**Zea mays ZEAMMB73_Zm00001d007446 (14-3-3-like protein) [A0A1D6F6I5]**

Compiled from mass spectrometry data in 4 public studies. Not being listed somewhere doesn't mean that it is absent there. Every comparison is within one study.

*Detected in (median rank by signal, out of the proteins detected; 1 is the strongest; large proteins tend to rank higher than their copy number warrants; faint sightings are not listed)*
root (Zea mays with Herbaspirillum seropedicae); no. 150 of 1000 (1 study)
embryo; no. 360 of 1700 (1 study)
leaf (Zea mays with Bipolaris maydis); no. 340 of 680 (1 study)
leaf; no. 560 of 1700 (1 study)
callus; no. 880 of 1400 (1 study)

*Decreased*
callus induced from immature embryo (one month) vs immature embryo, in callus induced in culture from immature zygotic embryos of maize Tuxpeño VS-535 vs immature zygotic embryos of maize Tuxpeño VS-535: 2.9-fold (n=3)
callus induced from mature embryo (one month) vs mature embryo, in callus induced in culture from mature zygotic embryos of maize Tuxpeño VS-535 vs mature zygotic embryos of maize Tuxpeño VS-535: 3.1-fold (n=3)